Title: Capping protein regulator and myosin 1 linker 2 (Carmil2) in Rattus norvegicus [D3ZC15]

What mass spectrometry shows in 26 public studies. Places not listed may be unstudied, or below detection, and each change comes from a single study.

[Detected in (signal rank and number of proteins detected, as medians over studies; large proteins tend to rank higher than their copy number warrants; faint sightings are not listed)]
- cerebellum molecular layer  rank 1200 of 5100 (1 study)
- cerebellar white matter  rank 1500 of 4900 (1 study)
- medial amygdala  rank 1700 of 4500 (1 study)
- hippocampus  rank 1800 of 4400 (9 studies, middle half 1600 to 2200)
- neocortex  rank 1600 of 3300 (1 study)
- thymus  rank 1700 of 3800 (1 study)
- visual cortex  rank 1200 of 1900 (1 study)
- brain  rank 2300 of 6100 (2 studies, 1900 to 2600)
- PC12 cells  rank 2200 of 3900 (1 study)
- trigeminal ganglion  rank 2600 of 4800 (1 study)
- spinal cord  rank 3100 of 6700 (2 studies, 2300 to 3900)
- frontal cortex  rank 3000 of 5800 (2 studies, 2400 to 3600)
- nucleus accumbens  rank 3200 of 5900 (2 studies, 3000 to 3500)
- INS-1 cells  rank 3300 of 5000 (1 study)
- cultured neuronal cells  rank 4200 of 6300 (1 study)
- neurointermediate lobe of pituitary  rank 4400 of 7000 (1 study)
- INS-1E cells  rank 6000 of 10000 (1 study)

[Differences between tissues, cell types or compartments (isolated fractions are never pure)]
- cytoplasm vs total lysate, in Rattus norvegicus INS-1E cells: 1.9-fold higher (n=3)